Title: Phosphatidylinositol glycan anchor biosynthesis, class T (Pigt) in Rattus norvegicus [D4A604]

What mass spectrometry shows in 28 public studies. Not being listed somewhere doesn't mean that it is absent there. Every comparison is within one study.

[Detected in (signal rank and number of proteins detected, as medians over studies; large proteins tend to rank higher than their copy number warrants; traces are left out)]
- R28 cells	no. 330 of 4200 (1 study)
- Sertoli cells	no. 1300 of 4400 (1 study)
- RCS cells	no. 1200 of 3400 (1 study)
- biotube graft	no. 990 of 1600 (1 study)
- cortical neurons	no. 2000 of 4700 (1 study)
- spinal cord	no. 2500 of 6900 (2 studies, 1100 to 4000)
- spermatids	no. 2000 of 4200 (1 study)
- cardiomyocytes	no. 2300 of 5500 (1 study)
- spermatocytes	no. 2100 of 4300 (1 study)
- ovary	no. 1700 of 2400 (1 study)
- heart	no. 2900 of 6500 (2 studies, 2500 to 3200)
- cultured neuronal cells	no. 2800 of 6300 (1 study)
- neurointermediate lobe of pituitary	no. 3200 of 7800 (1 study)
- frontal cortex	no. 2800 of 5800 (2 studies, 2300 to 3200)
- INS-1E cells	no. 3700 of 10000 (1 study)
- prostate	no. 2500 of 3900 (1 study)
- hippocampus	no. 3800 of 8000 (3 studies, 3100 to 4700)
- NR8383 cells	no. 3300 of 6000 (1 study)
- INS-1 cells	no. 3100 of 5000 (1 study)
- primitive heart tube	no. 4000 of 7100 (1 study)
- testis	no. 3700 of 5600 (1 study)
- bone marrow mesenchymal stromal cells	no. 4400 of 7300 (1 study)
- glomerulus	no. 4000 of 6200 (1 study)
- heart primordium	no. 4400 of 7200 (1 study)
- kidney	no. 5000 of 7600 (2 studies)

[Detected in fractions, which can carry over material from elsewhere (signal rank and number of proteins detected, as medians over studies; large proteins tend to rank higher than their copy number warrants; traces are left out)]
- L6 myoblasts, membranes	no. 860 of 6200 (1 study)
- INS-1E cells, membranes	no. 1900 of 9300 (1 study)
- frontal cortex, synaptosomes	no. 1600 of 6700 (1 study)

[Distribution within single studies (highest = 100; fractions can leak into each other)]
- fractions of INS-1E cells: membranes 100, whole 38, nucleus 18

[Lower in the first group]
- 7-day myotubes vs undifferentiated myoblasts — membrane-enriched fraction of rat L6 myoblast cell line differentiated into myotubes — 1.6x (n=3)

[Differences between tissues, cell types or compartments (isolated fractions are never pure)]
- membrane fraction vs total lysate — Rattus norvegicus INS-1E cells — 2.1x higher (n=3)
- nucleus vs total lysate — Rattus norvegicus INS-1E cells — 2x lower (n=3)